**Akkermansia muciniphila hldD – ADP-L-glycero-D-manno-heptose-6-epimerase**

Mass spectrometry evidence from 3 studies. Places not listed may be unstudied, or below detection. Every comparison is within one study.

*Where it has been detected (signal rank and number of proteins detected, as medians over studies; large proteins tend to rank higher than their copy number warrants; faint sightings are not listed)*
cultured cells: rank 360 of 950 (2 studies, 280 to 450)

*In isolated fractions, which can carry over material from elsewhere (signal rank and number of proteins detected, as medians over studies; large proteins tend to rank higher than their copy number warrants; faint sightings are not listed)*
cultured cells, EV-free supernatant: rank 260 of 1000 (1 study)
cultured cells, extracellular vesicles: rank 350 of 1200 (1 study)

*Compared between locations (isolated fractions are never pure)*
secreted fractions of Akkermansia muciniphila culture medium; extracellular vesicles vs EV-free supernatant: 2.5-fold lower (n=3)